Rattus norvegicus Gapdhs, Glyceraldehyde-3-phosphate dehydrogenase, testis-specific

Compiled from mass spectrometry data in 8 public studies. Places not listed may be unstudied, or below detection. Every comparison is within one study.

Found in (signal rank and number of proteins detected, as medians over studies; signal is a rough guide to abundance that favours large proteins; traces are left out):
lung	#110 of 5100 (1 study)
testis	#270 of 3000 (4 studies, 75 to 930)
spermatids	#490 of 4200 (1 study)
spermatocytes	#930 of 4300 (1 study)
cerebellar white matter	#2100 of 4900 (1 study)
cerebellum molecular layer	#2900 of 5100 (1 study)

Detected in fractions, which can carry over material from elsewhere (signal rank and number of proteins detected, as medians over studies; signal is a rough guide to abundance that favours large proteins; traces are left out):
spermatids, manchette	#59 of 1700 (1 study)
urine, extracellular vesicles	#77 of 410 (1 study)

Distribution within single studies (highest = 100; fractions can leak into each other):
testis 100, skeletal muscle 8
skeletal muscle 100, kidney 11, testis 5, lung 4

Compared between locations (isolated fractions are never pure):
lung vs kidney [Rattus norvegicus]: 3.2× lower (n=4)
leg muscle vs kidney [Rattus norvegicus]: 9.8× higher (n=4)
testis vs liver, both fresh frozen [Rattus norvegicus]: quantified only in testis frozen (n=4)
testis vs kidney [Rattus norvegicus]: 2.2× lower (n=4)